## TGGT1_255660, EF hand domain-containing protein, Toxoplasma gondii

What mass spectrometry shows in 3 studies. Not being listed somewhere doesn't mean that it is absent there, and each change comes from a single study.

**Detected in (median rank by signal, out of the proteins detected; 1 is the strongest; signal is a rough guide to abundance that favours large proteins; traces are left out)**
• cultured cells	#1300 of 2600 (1 study)
• tachyzoites	#2800 of 4800 (2 studies, 2700 to 3000)

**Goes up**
• Toxoplasma gondii GT1 tachyzoites purified from infected human foreskin fibroblast cultures | iron depletion (deferoxamine) vs control | 1.7-fold (n=3)